# LOC123158361 (K Homology domain-containing protein), Triticum aestivum

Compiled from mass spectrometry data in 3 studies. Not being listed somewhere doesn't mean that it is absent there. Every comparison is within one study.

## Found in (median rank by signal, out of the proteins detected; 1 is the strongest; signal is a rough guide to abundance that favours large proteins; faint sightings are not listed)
leaf: rank 81 of 140 (1 study)
wheat flour: rank 740 of 1900 (1 study)
sourdough bread (microbial community with Triticum aestivum): rank 730 of 1800 (1 study)
sourdough (microbial community with Triticum aestivum): rank 960 of 2500 (1 study)
yeast bread (Triticum aestivum with Saccharomyces cerevisiae): rank 790 of 1400 (1 study)

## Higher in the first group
leaves of hydroponically grown wheat seedlings (cultivar Leningradskaya 6) | drought (20% PEG-6000, 8 days) vs control | 2.1x (n=3)